**Zymomonas mobilis ZMO0874 (Hopanoid biosynthesis associated radical SAM protein HpnH)**

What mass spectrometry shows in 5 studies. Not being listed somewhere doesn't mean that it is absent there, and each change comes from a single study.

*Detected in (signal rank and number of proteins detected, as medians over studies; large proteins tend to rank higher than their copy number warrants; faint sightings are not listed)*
• cultured cells; no. 100 of 1500 (5 studies, 94 to 170)

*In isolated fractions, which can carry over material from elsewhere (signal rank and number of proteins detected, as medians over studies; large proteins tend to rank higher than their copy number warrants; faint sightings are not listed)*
• cultured cells, culture medium; no. 360 of 1200 (1 study)

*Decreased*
• cellobiose-adapted growth vs glucose growth, in cell pellets of Zymomonas mobilis ZM4 expressing Caulobacter crescentus glycosyl hydrolase GH3: 2.7x (n=3)
• cellobiose-adapted growth vs glucose growth, in extracellular fraction (culture supernatant) of Zymomonas mobilis ZM4 expressing Caulobacter crescentus glycosyl hydrolase GH3: 1.8x (n=3)
• aerobic vs anaerobic growth, rich medium, growth phase, in Zymomonas mobilis ZM4 cells grown in rich medium with glucose: 1.8x (n=3)
• aerobic vs anaerobic growth, rich medium, stationary phase, in Zymomonas mobilis ZM4 cells grown in rich medium with glucose: 3x (n=3)
• 6 h vs first sample during ammonium-limited shift to N2 fixation, in anaerobic minimal-medium cultures of Zymomonas mobilis ZM4 grown on glucose: 2.1x (n=3)
• 100% hydrolysate vs minimal medium, in Zymomonas mobilis ZM4 cultures grown anaerobically: 1.8x (n=3)
• 0.1 M isobutanol vs untreated minimal medium, in Zymomonas mobilis ZM4 cultures grown anaerobically: 1.5x (n=4)
• 0.15 M isobutanol vs untreated minimal medium, in Zymomonas mobilis ZM4 cultures grown anaerobically: 1.9x (n=4)